Title: Drosophila melanogaster ome (Venom dipeptidyl peptidase 4)

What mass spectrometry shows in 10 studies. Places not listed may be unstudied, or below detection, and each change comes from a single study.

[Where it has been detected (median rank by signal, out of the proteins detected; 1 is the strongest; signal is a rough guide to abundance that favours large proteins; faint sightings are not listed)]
- trachea; rank 180 of 700 (1 study)
- midgut; rank 400 of 1400 (2 studies, 280 to 500)
- head; rank 2200 of 5300 (3 studies, 2000 to 3100)
- larva; rank 2200 of 5100 (2 studies, 1700 to 2800)
- prepupa; rank 3200 of 6900 (1 study)

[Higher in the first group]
- POLγ exonuclease-deficient mtDNA mutator vs tamas wild-type control [fat body of third instar Drosophila melanogaster larvae]: 4.3x (n=4)

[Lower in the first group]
- P. entomophila infection (6 h) vs uninfected [dissected guts of adult male Drosophila melanogaster]: 1.9x (n=5)
- P. entomophila infection (16 h) vs uninfected [dissected guts of adult male Drosophila melanogaster]: 3x (n=5)
- P. entomophila infection (16 h) vs uninfected [dissected guts of adult female Drosophila melanogaster]: 5.9x (n=5)

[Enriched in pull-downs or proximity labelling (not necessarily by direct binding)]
- anti-BRP immunoprecipitation vs IgG control [immunoprecipitates from synaptosome preparations of adult Drosophila melanogaster heads]: 16x (n=4)
- Nanos-GFP pull-down vs GFP alone [anti-GFP pull-downs from ovaries of transgenic Drosophila melanogaster flies]: quantified only in Nanos (n=3)